**Danio rerio cnn3b (Calponin) [Q32PU2]**

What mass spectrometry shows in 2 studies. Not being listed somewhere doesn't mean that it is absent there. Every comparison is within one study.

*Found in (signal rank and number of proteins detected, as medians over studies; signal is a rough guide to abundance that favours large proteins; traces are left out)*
  embryo [#1900 of 3800 (1 study)]
  PAC2 cells [#3700 of 6400 (1 study)]

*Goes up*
  day 18 (early stationary phase) vs day 7 (mid-exponential phase), in zebrafish PAC2 embryonic cell line cultured cells: 1.5x (n=3)